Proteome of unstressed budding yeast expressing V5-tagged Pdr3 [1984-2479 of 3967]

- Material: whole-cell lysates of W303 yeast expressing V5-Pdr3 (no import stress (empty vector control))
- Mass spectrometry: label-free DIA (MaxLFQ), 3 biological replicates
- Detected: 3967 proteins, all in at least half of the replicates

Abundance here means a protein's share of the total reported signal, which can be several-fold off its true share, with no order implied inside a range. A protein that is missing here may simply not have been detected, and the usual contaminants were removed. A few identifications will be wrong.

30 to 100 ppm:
- ADP1 [P25371]
- ALG1 [P16661]
- ALG5 [P40350]
- AOS1 [Q06624]
- APL5 [Q08951]
- ARA2 [Q04212]
- ARD1 [P07347]
- ARP5 [P53946]
- ATG8 [P38182]
- ATM1 [P40416]
- BNA4 [P38169]
- BRE5 [P53741]
- CAF40 [P53829]
- CDC34 [P14682]
- CIT3 [P43635]
- CNB1 [P25296]
- COQ11 [Q05892]
- CTR1 [P49573]
- CTR86 [P25355]
- CWP1 [P28319]
- DIP2 [Q12220]
- DOS2 [P54858]
- DUG2 [P38149]
- ECM4 [P36156]
- ELP3 [Q02908]
- ENT1 [Q12518]
- ENV10 [Q99382]
- ERG7 [P38604]
- ESF1 [Q06344]
- FTH1 [P38310]
- GDE1 [Q02979]
- GPI12 [P23797]
- HAT2 [P39984]
- HEM4 [P06174]
- IBA57 [P47158]
- IES1 [P43579]
- LSM1 [P47017]
- MAM3 [Q12296]
- MCM5 [P29496]
- MDN1 [Q12019]
- MDV1 [P47025]
- MGR1 [P25573]
- MRP49 [P32388]
- MSN5 [P52918]
- MTD1 [Q02046]
- NOP2 [P40991]
- NUP170 [P38181]
- OTU1 [P43558]
- PAP1 [P29468]
- PBN1 [P25580]
- PBY1 [P38254]
- POM152 [P39685]
- PSP1 [P50896]
- PTC1 [P35182]
- PUF4 [P25339]
- RAI1 [P53063]
- RFC2 [P40348]
- RIM2 [P38127]
- RMT2 [Q03305]
- RPB5 [P20434]
- RPC31 [P17890]
- RSM18 [P40033]
- RUP1 [Q12242]
- SLK19 [Q08581]
- SLM3 [Q12093]
- SLM4 [P38247]
- SPC110 [P32380]
- SPE1 [P08432]
- SRP102 [P36057]
- SVP26 [P38869]
- TDA2 [P40045]
- TFA2 [P36145]
- TRM2 [P33753]
- UBP14 [P38237]
- UBX5 [Q06682]
- UGA2 [P38067]
- UTP13 [Q05946]
- UTP15 [Q04305]
- VTA1 [Q06263]
- YBR255C-A [Q3E776]
- YMC2 [P38087]
- YMR074C [Q04773]
- YPR011C [Q12251]

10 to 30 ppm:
- AAT1 [Q01802]
- ACL4 [Q03771]
- ADR1 [P07248]
- AIM10 [P39965]
- AIM11 [P87275]
- AIM14 [P53109]
- AIM3 [P38266]
- AIM39 [Q08223]
- AKR1 [P39010]
- ALG12 [P53730]
- ALT2 [P52892]
- ANR2 [P36090]
- APA2 [P22108]
- APL2 [P36000]
- ARI1 [P53111]
- ARP7 [Q12406]
- ATG3 [P40344]
- ATG34 [Q12292]
- ATG4 [P53867]
- ATO3 [Q12359]
- AVL9 [Q12500]
- AVT1 [P47082]
- BET2 [P20133]
- BET4 [Q00618]
- BFR2 [Q06631]
- BIK1 [P11709]
- BIM1 [P40013]
- BNA7 [Q04066]
- BNI5 [P53890]
- BOL1 [Q3E793]
- BOS1 [P25385]
- BSP1 [Q06604]
- BUD7 [Q08754]
- BUR2 [Q05949]
- BZZ1 [P38822]
- CAB3 [P36076]
- CAB5 [Q03941]
- CDC123 [Q05791]
- CDC14 [Q00684]
- CDC36 [P06100]
- CDC50 [P25656]
- CEF1 [Q03654]
- CEX1 [Q12453]
- CFT1 [Q06632]
- COG3 [P40094]
- COG8 [Q04632]
- COX14 [P39103]
- CPR2 [P23285]
- CPR8 [P53728]
- CTF4 [Q01454]
- CTP1 [P38152]
- CUE1 [P38428]
- DBP10 [Q12389]
- DBP9 [Q06218]
- DCG1 [P32460]
- DCP1 [Q12517]
- DDI1 [P40087]
- DEG1 [P31115]
- DIG1 [Q03063]
- DIP5 [P53388]
- DNF1 [P32660]
- DPB2 [P24482]
- DPB4 [Q04603]
- DPH6 [Q12429]
- DPP1 [Q05521]
- DUG3 [P53871]
- DUN1 [P39009]
- DUS1 [P53759]
- EAF3 [Q12432]
- ECM1 [P39715]
- ECM15 [P35195]
- ECM2 [P38241]
- ECM21 [P38167]
- ECM31 [P38122]
- ECM38 [Q05902]
- ECT1 [P33412]
- EFG1 [Q3E705]
- EGT2 [P42835]
- EKI1 [Q03764]
- ELP4 [Q02884]
- EMP70 [P32802]
- ERB1 [Q04660]
- ERJ5 [P43613]
- ERP3 [Q12403]
- FAA2 [P39518]
- FAP7 [Q12055]
- FAR11 [P53917]
- FAR3 [P46671]
- FAT1 [P38225]
- FCP1 [Q03254]
- FDC1 [Q03034]
- FIS1 [P40515]
- FMN1 [Q03778]
- FMP42 [Q04991]
- FOL1 [P53848]
- FTR1 [P40088]
- FYV8 [P46949]
- GAP1 [P19145]
- GCG1 [P32656]
- GCN5 [Q03330]
- GPA1 [P08539]
- GPI11 [Q06636]
- GPI17 [Q04080]
- GPM2 [Q12008]
- GRE1 [Q08969]
- GSC2 [P40989]
- GSH1 [P32477]
- GTS1 [P40956]
- HDA1 [P53973]
- HDA3 [Q06623]
- HEL2 [Q05580]
- HEM25 [Q07534]
- HMG2 [P12684]
- HNT2 [P49775]
- HOS3 [Q02959]
- HPR1 [P17629]
- HRK1 [Q08732]
- IDS2 [P46958]
- IGO1 [P53897]
- IMA1 [P53051]
- IMA2 [Q08295]
- IMH1 [Q06704]
- IMP3 [P32899]
- IMP4 [P53941]
- INM1 [P38710]
- IPI3 [P53877]
- IRA1 [P18963]
- IRC21 [Q04772]
- IRR1 [P40541]
- IST1 [P53843]
- IWR1 [Q07532]
- JIP4 [Q03361]
- KAP114 [P53067]
- KEL1 [P38853]
- KRE33 [P53914]
- KTI12 [P34253]
- LAG2 [Q92325]
- LAM5 [P43560]
- LAS21 [P40367]
- LDO45 [P40218]
- LEA1 [Q08963]
- LEC1 [Q06839]
- LNP1 [P38878]
- LOA1 [Q06508]
- LOS1 [P33418]
- LPX1 [Q12405]
- MAL32/MAL12 [P38158]
- MBR1 [P23493]
- MCM3 [P24279]
- MCM7 [P38132]
- MCX1 [P38323]
- MDL1 [P33310]
- MDL2 [P33311]
- MDM1 [Q01846]
- MDR1 [P53258]
- MEH1 [Q02205]
- MEX67 [Q99257]
- MGM1 [P32266]
- MIG1 [P27705]
- MKS1 [P34072]
- MLP2 [P40457]
- MNN1 [P39106]
- MNS1 [P32906]
- MOT2 [P34909]
- MOT3 [P54785]
- MPC1 [P53157]
- MPP10 [P47083]
- MRPL27 [P36526]
- MRX9 [Q07349]
- MSK1 [P32048]
- MSL5 [Q12186]
- MSO1 [P53604]
- MST1 [P07236]
- MSW1 [P04803]
- MTR2 [P34232]
- MTR4 [P47047]
- NAM2 [P11325]
- NAM8 [Q00539]
- NAN1 [Q02931]
- NBP2 [Q12163]
- NCA2 [Q12374]
- NEO1 [P40527]
- NGL1 [Q08213]
- NMA1 [Q06178]
- NMD5 [P46970]
- NOP15 [P53927]
- NOP4 [P37838]
- NOP6 [Q07623]
- NOT5 [Q12514]
- NPR2 [P39923]
- NSA1 [P53136]
- NSE3 [Q05541]
- NTE1 [Q04958]
- NUP120 [P35729]
- NUP157 [P40064]
- NUP192 [P47054]
- NUP53 [Q03790]
- NUP85 [P46673]
- NVJ2 [Q06833]
- OCA1 [P50946]
- OCH1 [P31755]
- OSW7 [P43611]
- OTU2 [P38747]
- PAL1 [Q05518]
- PAM1 [P37304]
- PAN3 [P36102]
- PBR1 [P53878]
- PCL6 [P40038]
- PDE2 [P06776]
- PDR17 [P53844]
- PET100 [P38958]
- PET117 [Q02771]
- PET127 [P32606]
- PET191 [Q02772]
- PEX13 [P80667]
- PEX25 [Q02969]
- PEX5 [P35056]
- PEX6 [P33760]
- PEX8 [P53248]
- PGC1 [Q08959]
- PGD1 [P40356]
- PHO3 [P24031]
- PHO81 [P17442]
- PIB2 [P53191]
- PIC2 [P40035]
- PIK1 [P39104]
- PKC1 [P24583]
- PLB2 [Q03674]
- POC4 [Q12245]
- POF1 [P25576]
- POL1 [P13382]
- POL2 [P21951]
- POL5 [P39985]
- POP2 [P39008]
- PPM1 [Q04081]
- PPM2 [Q08282]
- PRP4 [P20053]
- PRP43 [P53131]
- PRP8 [P33334]
- PSF1 [Q12488]
- PSY4 [P38193]
- PTA1 [Q01329]
- PTC5 [Q12511]
- PTI1 [P39927]
- PTM1 [P32857]
- PUT4 [P15380]
- PWP2 [P25635]
- RAD50 [P12753]
- RAM2 [P29703]
- RAT1 [Q02792]
- RAV1 [P47104]
- RET1 [P22276]
- RFC4 [P40339]
- RGD1 [P38339]
- RGP1 [P16664]
- RHB1 [P25378]
- RIA1 [P53893]
- RIB2 [Q12362]
- RMD1 [Q03441]
- RMD9 [P53140]
- RNA14 [P25298]
- RPA49 [Q01080]
- RPB3 [P16370]
- RPC34 [P32910]
- RPC53 [P25441]
- RPO41 [P13433]
- RQC2 [Q12532]
- RRD1 [P40454]
- RRD2 [Q12461]
- RRP12 [Q12754]
- RRP17 [Q04031]
- RSA4 [P25382]
- RSC1 [P53236]
- RSC3 [Q06639]
- RSC4 [Q02206]
- RTG3 [P38165]
- RXT2 [P38255]
- SAM3 [Q08986]
- SAP155 [P43612]
- SAP185 [P40856]
- SAP190 [P36123]
- SAS10 [Q12136]
- SCO2 [P38072]
- SCP1 [Q08873]
- SCT1 [P32784]
- SCW10 [Q04951]
- SDT1 [P53078]
- SEC10 [Q06245]
- SEC12 [P11655]
- SEC8 [P32855]
- SED4 [P25365]
- SEG1 [Q04279]
- SEN2 [P16658]
- SET5 [P38890]
- SFT1 [P43682]
- SGF29 [P25554]
- SGM1 [P47166]
- SHE4 [P51534]
- SKI3 [P17883]
- SKI6 [P46948]
- SLF1 [Q12034]
- SLM1 [P40485]
- SLM5 [P25345]
- SLU7 [Q02775]
- SNF2 [P22082]
- SNU56 [Q03782]
- SNZ3/SNZ2 [P43545]
- SOF1 [P33750]
- SOL4 [P53315]
- SPO14 [P36126]
- SRP40 [P32583]
- SRY1 [P36007]
- SSK1 [Q07084]
- SSU72 [P53538]
- STB3 [Q12427]
- STH1 [P32597]
- STP22 [P25604]
- STR2 [P47164]
- STU1 [P38198]
- STU2 [P46675]
- SUR1 [P33300]
- SWC5 [P38326]
- TAE1 [P38340]
- TAF10 [Q12030]
- TAF9 [Q05027]
- TAP42 [Q04372]
- TAT1 [P38085]
- TBF1 [Q02457]
- TCB2 [P48231]
- TFG1 [P41895]
- THG1 [P53215]
- THO2 [P53552]
- THP2 [O13539]
- TIM13 [P53299]
- TIM18 [Q08749]
- TIM21 [P53220]
- TIM54 [P47045]
- TIP20 [P33891]
- TMA10 [Q06177]
- TMA20 [P89886]
- TOD6 [P34219]
- TOM1 [Q03280]
- TOM71 [P38825]
- TRM11 [Q12463]
- TRM3 [Q07527]
- TRS23 [Q03784]
- TRZ1 [P36159]
- TSA2 [Q04120]
- TSR4 [P25040]
- TVP23 [P38962]
- TVP38 [P36164]
- TY1B-ML2/TY1B-ER1 [Q03434]
- UBC6 [P33296]
- UBC8 [P28263]
- UBP13 [P38187]
- UBX2 [Q04228]
- UBX7 [P38349]
- UFD4 [P33202]
- URK1 [P27515]
- UTP22 [P53254]
- UTP25 [P40498]
- VHC1 [P38329]
- VID30 [P53076]
- VMA22 [P38784]
- VNX1 [P42839]
- VPH2 [P32341]
- VPS27 [P40343]
- VPS30 [Q02948]
- VPS45 [P38932]
- VPS60 [Q03390]
- VPS9 [P54787]
- YAE1 [P47118]
- YBL055C [P34220]
- YBR241C [P38142]
- YBR242W [P38331]
- YCK2 [P23292]
- YCR016W [P25617]
- YCR043C [P25361]
- YCR087C-A [P37263]
- YDL157C [Q12082]
- YDR115W [Q04598]
- YDR248C [Q03786]
- YDR338C [Q05497]
- YER134C [P40081]
- YFH7 [P43591]
- YFR045W [P43617]
- YGL082W [P53155]
- YGL117W [P53133]
- YGL159W [P53110]
- YGR017W [P53210]
- YGR127W [P53275]
- YHR045W [P38775]
- YIP5 [P53108]
- YIR035C [P40579]
- YJR149W [P47177]
- YKL187C [P34231]
- YLF2 [P38746]
- YLR361C-A [Q3E795]
- YLR419W [Q06698]
- YML082W [Q04533]
- YMR122W-A [Q3E842]
- YMR209C [Q03648]
- YNL040W [P53960]
- YNL108C [P53929]
- YNR040W [P53736]
- YOS9 [Q99220]
- YPL107W [Q02873]
- YPP1 [P46951]
- YRA2 [P36036]
- YRB30 [P53107]
- YVH1 [Q02256]
- ZNG1 [P53729]
- ZRT3 [P34240]